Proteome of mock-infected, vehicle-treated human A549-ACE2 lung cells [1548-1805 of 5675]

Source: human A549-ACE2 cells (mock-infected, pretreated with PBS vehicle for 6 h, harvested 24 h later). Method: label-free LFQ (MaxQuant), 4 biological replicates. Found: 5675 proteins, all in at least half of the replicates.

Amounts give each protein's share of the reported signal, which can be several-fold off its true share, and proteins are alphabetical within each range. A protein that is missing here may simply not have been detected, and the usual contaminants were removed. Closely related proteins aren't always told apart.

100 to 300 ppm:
  ACOT9 – Acyl-coenzyme A thioesterase 9, mitochondrial [Q9Y305]
  ADPGK – ADP-dependent glucokinase [Q9BRR6]
  ATP1B3 – Sodium/potassium-transporting ATPase subunit beta-3 [P54709]
  CFL2 – Cofilin-2 [Q9Y281]
  CHP1 – Calcineurin B homologous protein 1 [Q99653]
  CIT – Citron Rho-interacting kinase [O14578]
  COLGALT1 – Procollagen galactosyltransferase 1 [Q8NBJ5]
  COPS8 – COP9 signalosome complex subunit 8 [Q99627]
  DAP3 – Small ribosomal subunit protein mS29 [P51398]
  DDX23 – Probable ATP-dependent RNA helicase DDX23 [Q9BUQ8]
  DHRS7 – Dehydrogenase/reductase SDR family member 7 [Q9Y394]
  DIABLO – Diablo IAP-binding mitochondrial protein [Q9NR28]
  DIAPH1 – Protein diaphanous homolog 1 [O60610]
  DNM2 – Dynamin-2 [P50570]
  DRG1 – Developmentally-regulated GTP-binding protein 1 [Q9Y295]
  DYNLRB1 – Dynein light chain roadblock-type 1 [Q9NP97]
  ECI1 – Enoyl-CoA delta isomerase 1, mitochondrial [P42126]
  ESYT2 – Extended synaptotagmin-2 [A0FGR8]
  EXOC2 – Exocyst complex component 2 [Q96KP1]
  FAM98A – Protein FAM98A [Q8NCA5]
  FTSJ3 – pre-rRNA 2'-O-ribose RNA methyltransferase FTSJ3 [Q8IY81]
  GFM1 – Elongation factor G, mitochondrial [Q96RP9]
  HDGFL2 – Hepatoma-derived growth factor-related protein 2 [Q7Z4V5]
  HGS – Hepatocyte growth factor-regulated tyrosine kinase substrate [O14964]
  HPCAL1 – Hippocalcin-like protein 1 [P37235]
  IPO9 – Importin-9 [Q96P70]
  MAP2K1 – Dual specificity mitogen-activated protein kinase kinase 1 [Q02750]
  MAPK1 – Mitogen-activated protein kinase 1 [P28482]
  MMGT1 – ER membrane protein complex subunit 5 [Q8N4V1]
  MOB1A/MOB1B – MOB kinase activator 1A [Q9H8S9]
  MOGS – Mannosyl-oligosaccharide glucosidase [Q13724]
  MPST – 3-mercaptopyruvate sulfurtransferase [P25325]
  MTA2 – Metastasis-associated protein MTA2 [O94776]
  MYG1 – MYG1 exonuclease [Q9HB07]
  NCAPH – Condensin complex subunit 2 [Q15003]
  NCEH1 – Neutral cholesterol ester hydrolase 1 [Q6PIU2]
  NDRG3 – Protein NDRG3 [Q9UGV2]
  NDUFA13 – NADH dehydrogenase [ubiquinone] 1 alpha subcomplex subunit 13 [Q9P0J0]
  NIPSNAP2 – Protein NipSnap homolog 2 [O75323]
  NOC4L – Nucleolar complex protein 4 homolog [Q9BVI4]
  NSUN2 – RNA cytosine C(5)-methyltransferase NSUN2 [Q08J23]
  NUP35 – Nucleoporin NUP35 [Q8NFH5]
  OGT – UDP-N-acetylglucosamine--peptide N-acetylglucosaminyltransferase 110 kDa subunit [O15294]
  PGAM5 – Serine/threonine-protein phosphatase PGAM5, mitochondrial [Q96HS1]
  PIN1 – Peptidyl-prolyl cis-trans isomerase NIMA-interacting 1 [Q13526]
  PIP4K2C – Phosphatidylinositol 5-phosphate 4-kinase type-2 gamma [Q8TBX8]
  PLS1 – Plastin-1 [Q14651]
  PTRH2 – Peptidyl-tRNA hydrolase 2, mitochondrial [Q9Y3E5]
  RAB35 – Ras-related protein Rab-35 [Q15286]
  RPS27L – Ribosomal protein eS27-like [Q71UM5]
  S100A3 – Protein S100-A3 [P33764]
  SAMM50 – Sorting and assembly machinery component 50 homolog [Q9Y512]
  SCP2 – Sterol carrier protein 2 [P22307]
  SF3A2 – Splicing factor 3A subunit 2 [Q15428]
  SLC2A3/SLC2A14 – Solute carrier family 2, facilitated glucose transporter member 3 [P11169]
  SMC4 – Structural maintenance of chromosomes protein 4 [Q9NTJ3]
  SNX2 – Sorting nexin-2 [O60749]
  SRM – Spermidine synthase [P19623]
  SYAP1 – Synapse-associated protein 1 [Q96A49]
  TAX1BP1 – Tax1-binding protein 1 [Q86VP1]
  TBL2 – Transducin beta-like protein 2 [Q9Y4P3]
  TIMM13 – Mitochondrial import inner membrane translocase subunit Tim13 [Q9Y5L4]
  TOMM22 – Mitochondrial import receptor subunit TOM22 homolog [Q9NS69]
  TRRAP – Transformation/transcription domain-associated protein [Q9Y4A5]
  UBE2Z – Ubiquitin-conjugating enzyme E2 Z [Q9H832]
  UBTF – Nucleolar transcription factor 1 [P17480]
  UGGT1 – UDP-glucose:glycoprotein glucosyltransferase 1 [Q9NYU2]
  USP39 – Ubiquitin carboxyl-terminal hydrolase 39 [Q53GS9]
  VPS4A – Vacuolar protein sorting-associated protein 4A [Q9UN37]
  VPS52 – Vacuolar protein sorting-associated protein 52 homolog [Q8N1B4]
  WDR12 – Ribosome biogenesis protein WDR12 [Q9GZL7]
  YTHDF3 – YTH domain-containing family protein 3 [Q7Z739]

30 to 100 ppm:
  AAGAB – Alpha- and gamma-adaptin-binding protein p34 [Q6PD74]
  AASDHPPT – L-aminoadipate-semialdehyde dehydrogenase-phosphopantetheinyl transferase [Q9NRN7]
  ABHD10 – Palmitoyl-protein thioesterase ABHD10, mitochondrial [Q9NUJ1]
  ADISSP – Adipose-secreted signaling protein [Q9GZN8]
  AK3 – GTP:AMP phosphotransferase AK3, mitochondrial [Q9UIJ7]
  AP3D1 – AP-3 complex subunit delta-1 [O14617]
  ATP5IF1 – ATPase inhibitor, mitochondrial [Q9UII2]
  BAIAP2L1 – BAR/IMD domain-containing adapter protein 2-like 1 [Q9UHR4]
  BIN1 – Myc box-dependent-interacting protein 1 [O00499]
  BLMH – Bleomycin hydrolase [Q13867]
  BPTF – Nucleosome-remodeling factor subunit BPTF [Q12830]
  BTF3L4 – Transcription factor BTF3 homolog 4 [Q96K17]
  BZW2 – eIF5-mimic protein 1 [Q9Y6E2]
  CAMK2D – Calcium/calmodulin-dependent protein kinase type II subunit delta [Q13557]
  CAV2 – Caveolin-2 [P51636]
  CDC5L – Cell division cycle 5-like protein [Q99459]
  CHERP – Calcium homeostasis endoplasmic reticulum protein [Q8IWX8]
  CHTOP – Chromatin target of PRMT1 protein [Q9Y3Y2]
  CIAO2B – Cytosolic iron-sulfur assembly component 2B [Q9Y3D0]
  CLPP – ATP-dependent Clp protease proteolytic subunit, mitochondrial [Q16740]
  CLPX – ATP-dependent clpX-like chaperone, mitochondrial [O76031]
  CLTB – Clathrin light chain B [P09497]
  CNN3 – Calponin-3 [Q15417]
  COASY – Bifunctional coenzyme A synthase [Q13057]
  COPS2 – COP9 signalosome complex subunit 2 [P61201]
  COPS5 – COP9 signalosome complex subunit 5 [Q92905]
  COQ9 – Ubiquinone biosynthesis protein COQ9, mitochondrial [O75208]
  CPT1A – Carnitine O-palmitoyltransferase 1, liver isoform [P50416]
  CREBBP – CREB-binding protein [Q92793]
  CUTA – Protein CutA [O60888]
  CYP4F11 – Cytochrome P450 4F11 [Q9HBI6]
  CZIB – CXXC motif containing zinc binding protein [Q9NWV4]
  DCBLD1 – Discoidin, CUB and LCCL domain-containing protein 1 [Q8N8Z6]
  DDRGK1 – DDRGK domain-containing protein 1 [Q96HY6]
  DENR – Density-regulated protein [O43583]
  DNAJC8 – DnaJ homolog subfamily C member 8 [O75937]
  DSP – Desmoplakin [P15924]
  DYNLT3 – Dynein light chain Tctex-type 3 [P51808]
  EGLN1 – Egl nine homolog 1 [Q9GZT9]
  ENAH – Protein enabled homolog [Q8N8S7]
  ENOPH1 – Enolase-phosphatase E1 [Q9UHY7]
  ENY2 – Transcription and mRNA export factor ENY2 [Q9NPA8]
  EPHA2 – Ephrin type-A receptor 2 [P29317]
  EPS8L2 – Epidermal growth factor receptor kinase substrate 8-like protein 2 [Q9H6S3]
  FKBP10 – Peptidyl-prolyl cis-trans isomerase FKBP10 [Q96AY3]
  FLII – Protein flightless-1 homolog [Q13045]
  GATD3 – Glutamine amidotransferase-like class 1 domain-containing protein 3, mitochondrial [P0DPI2]
  GIGYF2 – GRB10-interacting GYF protein 2 [Q6Y7W6]
  GLRX5 – Glutaredoxin-related protein 5, mitochondrial [Q86SX6]
  GRWD1 – Glutamate-rich WD repeat-containing protein 1 [Q9BQ67]
  GSN – Gelsolin [P06396]
  HDAC2 – Histone deacetylase 2 [Q92769]
  HEATR1 – HEAT repeat-containing protein 1 [Q9H583]
  HMOX2 – Heme oxygenase 2 [P30519]
  HPGD – 15-hydroxyprostaglandin dehydrogenase [NAD(+)] [P15428]
  ILK – Scaffold protein ILK [Q13418]
  INA – Alpha-internexin [Q16352]
  ISG20L2 – Interferon-stimulated 20 kDa exonuclease-like 2 [Q9H9L3]
  ITGAV – Integrin alpha-V [P06756]
  KDELR1 – ER lumen protein-retaining receptor 1 [P24390]
  KGD4 – Alpha-ketoglutarate dehydrogenase component 4 [P82909]
  KIF23 – Kinesin-like protein KIF23 [Q02241]
  KPNA3 – Importin subunit alpha-4 [O00505]
  LIG1 – DNA ligase 1 [P18858]
  LIN7A – Protein lin-7 homolog A [O14910]
  LITAF – Lipopolysaccharide-induced tumor necrosis factor-alpha factor [Q99732]
  LMCD1 – LIM and cysteine-rich domains protein 1 [Q9NZU5]
  LSG1 – Large subunit GTPase 1 homolog [Q9H089]
  LSM4 – U6 snRNA-associated Sm-like protein LSm4 [Q9Y4Z0]
  LYPLA2 – Acyl-protein thioesterase 2 [O95372]
  MACROH2A2 – Core histone macro-H2A.2 [Q9P0M6]
  MBNL1 – Muscleblind-like protein 1 [Q9NR56]
  ME2 – NAD-dependent malic enzyme, mitochondrial [P23368]
  MEMO1 – Protein MEMO1 [Q9Y316]
  METTL1 – tRNA (guanine-N(7)-)-methyltransferase [Q9UBP6]
  MPHOSPH10 – U3 small nucleolar ribonucleoprotein protein MPP10 [O00566]
  MRPL39 – Large ribosomal subunit protein mL39 [Q9NYK5]
  MRPL4 – Large ribosomal subunit protein uL4m [Q9BYD3]
  MRPL46 – Large ribosomal subunit protein mL46 [Q9H2W6]
  MRPL53 – Large ribosomal subunit protein mL53 [Q96EL3]
  MRPS30 – Large ribosomal subunit protein mL65 [Q9NP92]
  MRPS7 – Small ribosomal subunit protein uS7m [Q9Y2R9]
  MTDH – Protein LYRIC [Q86UE4]
  MTX2 – Metaxin-2 [O75431]
  MYCBP – c-Myc-binding protein [Q99417]
  MYLK – Myosin light chain kinase, smooth muscle [Q15746]
  MYO5A – Unconventional myosin-Va [Q9Y4I1]
  NCAPD2 – Condensin complex subunit 1 [Q15021]
  NDUFA6 – NADH dehydrogenase [ubiquinone] 1 alpha subcomplex subunit 6 [P56556]
  NFU1 – NFU1 iron-sulfur cluster scaffold homolog, mitochondrial [Q9UMS0]
  NIP7 – 60S ribosome subunit biogenesis protein NIP7 homolog [Q9Y221]
  NNMT – Nicotinamide N-methyltransferase [P40261]
  NOC3L – Nucleolar complex protein 3 homolog [Q8WTT2]
  NRCAM – Neuronal cell adhesion molecule [Q92823]
  NRDC – Nardilysin [O43847]
  NSA2 – Ribosome biogenesis protein NSA2 homolog [O95478]
  NSDHL – Sterol-4-alpha-carboxylate 3-dehydrogenase, decarboxylating [Q15738]
  NUCKS1 – Nuclear ubiquitous casein and cyclin-dependent kinase substrate 1 [Q9H1E3]
  NUP214 – Nuclear pore complex protein Nup214 [P35658]
  NUP98 – Nuclear pore complex protein Nup98-Nup96 [P52948]
  OAT – Ornithine aminotransferase, mitochondrial [P04181]
  OCIAD1 – OCIA domain-containing protein 1 [Q9NX40]
  OXA1L – Mitochondrial inner membrane protein OXA1L [Q15070]
  PABPN1 – Polyadenylate-binding protein 2 [Q86U42]
  PALLD – Palladin [Q8WX93]
  PDCD10 – Programmed cell death protein 10 [Q9BUL8]
  PFKFB3 – 6-phosphofructo-2-kinase/fructose-2,6-bisphosphatase 3 [Q16875]
  PFKL – ATP-dependent 6-phosphofructokinase, liver type [P17858]
  PGM3 – Phosphoacetylglucosamine mutase [O95394]
  PICALM – Phosphatidylinositol-binding clathrin assembly protein [Q13492]
  PITPNB – Phosphatidylinositol transfer protein beta isoform [P48739]
  PLOD2 – Procollagen-lysine,2-oxoglutarate 5-dioxygenase 2 [O00469]
  PMPCA – Mitochondrial-processing peptidase subunit alpha [Q10713]
  POFUT1 – GDP-fucose protein O-fucosyltransferase 1 [Q9H488]
  POLDIP2 – Polymerase delta-interacting protein 2 [Q9Y2S7]
  POLR1G – DNA-directed RNA polymerase I subunit RPA34 [O15446]
  PPID – Peptidyl-prolyl cis-trans isomerase D [Q08752]
  PREP – Prolyl endopeptidase [P48147]
  PRPF6 – Pre-mRNA-processing factor 6 [O94906]
  PRRC2C – Protein PRRC2C [Q9Y520]
  PSME4 – Proteasome activator complex subunit 4 [Q14997]
  PTBP3 – Polypyrimidine tract-binding protein 3 [O95758]
  PTP4A2 – Protein tyrosine phosphatase type IVA 2 [Q12974]
  PTPA – Serine/threonine-protein phosphatase 2A activator [Q15257]
  PTPN11 – Tyrosine-protein phosphatase non-receptor type 11 [Q06124]
  PTPN12 – Tyrosine-protein phosphatase non-receptor type 12 [Q05209]
  PUM3 – Pumilio homolog 3 [Q15397]
  PYM1 – Partner of Y14 and mago [Q9BRP8]
  QDPR – Dihydropteridine reductase [P09417]
  RAB32 – Ras-related protein Rab-32 [Q13637]
  RACGAP1 – Rac GTPase-activating protein 1 [Q9H0H5]
  RBM10 – RNA-binding protein 10 [P98175]
  RBM12 – RNA-binding protein 12 [Q9NTZ6]
  RCC2 – Protein RCC2 [Q9P258]
  RER1 – Protein RER1 [O15258]
  RPL22L1 – Ribosomal protein eL22-like [Q6P5R6]
  RPS6KA3 – Ribosomal protein S6 kinase alpha-3 [P51812]
  RTF2 – Replication termination factor 2 [Q9BY42]
  SCAMP1 – Secretory carrier-associated membrane protein 1 [O15126]
  SCRIB – Protein scribble homolog [Q14160]
  SDHA – Succinate dehydrogenase [ubiquinone] flavoprotein subunit, mitochondrial [P31040]
  SEC23B – Protein transport protein Sec23B [Q15437]
  SEPHS1 – Selenide, water dikinase 1 [P49903]
  SF3B6 – Splicing factor 3B subunit 6 [Q9Y3B4]
  SFXN3 – Sideroflexin-3 [Q9BWM7]
  SHTN1 – Shootin-1 [A0MZ66]
  SLC12A2 – Solute carrier family 12 member 2 [P55011]
  SLC29A1 – Equilibrative nucleoside transporter 1 [Q99808]
  SLC2A6 – Solute carrier family 2, facilitated glucose transporter member 6 [Q9UGQ3]
  SLC39A14 – Metal cation symporter ZIP14 [Q15043]
  SLK – STE20-like serine/threonine-protein kinase [Q9H2G2]
  SLTM – SAFB-like transcription modulator [Q9NWH9]
  SMARCA5 – SWI/SNF-related matrix-associated actin-dependent regulator of chromatin subfamily A member 5 [O60264]
  SMC3 – Structural maintenance of chromosomes protein 3 [Q9UQE7]
  SMYD5 – Protein-lysine N-trimethyltransferase SMYD5 [Q6GMV2]
  SNAPIN – SNARE-associated protein Snapin [O95295]
  SOAT1 – Sterol O-acyltransferase 1 [P35610]
  SRP68 – Signal recognition particle subunit SRP68 [Q9UHB9]
  SRPRB – Signal recognition particle receptor subunit beta [Q9Y5M8]
  STAU1 – Double-stranded RNA-binding protein Staufen homolog 1 [O95793]
  STX5 – Syntaxin-5 [Q13190]
  SUCLA2 – Succinate--CoA ligase [ADP-forming] subunit beta, mitochondrial [Q9P2R7]
  TACC2 – Transforming acidic coiled-coil-containing protein 2 [O95359]
  TBCD – Tubulin-specific chaperone D [Q9BTW9]
  TES – Testin [Q9UGI8]
  TFAM – Transcription factor A, mitochondrial [Q00059]
  TIMM44 – Mitochondrial import inner membrane translocase subunit TIM44 [O43615]
  TMEM41B – Transmembrane protein 41B [Q5BJD5]
  TNPO3 – Transportin-3 [Q9Y5L0]
  TOR1AIP1 – Torsin-1A-interacting protein 1 [Q5JTV8]
  TRPM4 – Transient receptor potential cation channel subfamily M member 4 [Q8TD43]
  TSPAN6 – Tetraspanin-6 [O43657]
  UFC1 – Ubiquitin-fold modifier-conjugating enzyme 1 [Q9Y3C8]
  UFD1 – Ubiquitin recognition factor in ER-associated degradation protein 1 [Q92890]
  UFM1 – Ubiquitin-fold modifier 1 [P61960]
  UNC45A – Protein unc-45 homolog A [Q9H3U1]
  UPF1 – Regulator of nonsense transcripts 1 [Q92900]
  USP7 – Ubiquitin carboxyl-terminal hydrolase 7 [Q93009]
  VAMP3 – Vesicle-associated membrane protein 3 [Q15836]
  VPS28 – Vacuolar protein sorting-associated protein 28 homolog [Q9UK41]
  WDHD1 – WD repeat and HMG-box DNA-binding protein 1 [O75717]
  WDR18 – WD repeat-containing protein 18 [Q9BV38]
  XPO7 – Exportin-7 [Q9UIA9]
  YARS2 – Tyrosine--tRNA ligase, mitochondrial [Q9Y2Z4]
  YIPF5 – Protein YIPF5 [Q969M3]
  ZMPSTE24 – CAAX prenyl protease 1 homolog [O75844]